**Bos taurus MYBBP1A – MYB binding protein 1a**

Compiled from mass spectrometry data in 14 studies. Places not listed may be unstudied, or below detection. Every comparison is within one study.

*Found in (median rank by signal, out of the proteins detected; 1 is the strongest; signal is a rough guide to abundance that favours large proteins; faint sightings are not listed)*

* MDBK cells  rank 70 of 3100 (1 study)
* MDBK cells (Bos taurus with Caprine alphaherpesvirus 1)  rank 70 of 3100 (1 study)
* blastocyst  rank 260 of 2200 (2 studies, 170 to 360)
* peripheral blood lymphocytes  rank 290 of 1900 (1 study)
* granulosa cells  rank 450 of 4100 (1 study)
* rumen epithelium  rank 610 of 3000 (1 study)
* endometrial epithelial cells  rank 580 of 1700 (1 study)
* myoblasts  rank 1000 of 4800 (1 study)
* anterior pituitary  rank 1200 of 3800 (1 study)
* kidney  rank 1700 of 5200 (1 study)
* submandibular gland  rank 1700 of 3100 (1 study)
* cumulus cells  rank 1400 of 2100 (1 study)
* testis  rank 2400 of 4400 (1 study)

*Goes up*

* blastocyst vs 8-12 cell stage [pools of 4 in vivo-developed embryos from Holstein donor cows]: quantified only in blastocyst (n=4)

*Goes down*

* conventional differentiation medium vs undifferentiated myoblasts in myoblast medium [primary bovine myoblast lines derived from skeletal muscle and expanded in culture]: 1.8-fold (n=2)